Plasmodium falciparum PF3D7_0806300 (Ferlin-like protein, putative)

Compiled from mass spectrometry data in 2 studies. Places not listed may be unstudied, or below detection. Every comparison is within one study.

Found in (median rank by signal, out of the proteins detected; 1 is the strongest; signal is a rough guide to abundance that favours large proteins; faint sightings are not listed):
• gametocytes  #2000 of 4300 (1 study)
• cultured cells  #2800 of 4100 (1 study)

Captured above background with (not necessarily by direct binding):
• PfSAMS-GFP-BirA pull-down vs wild-type NF54 control pull-down, in streptavidin pull-downs from schizont-stage Plasmodium falciparum NF54 parasites cultured in human erythrocytes: quantified only in PfSAMS BioID (n=3)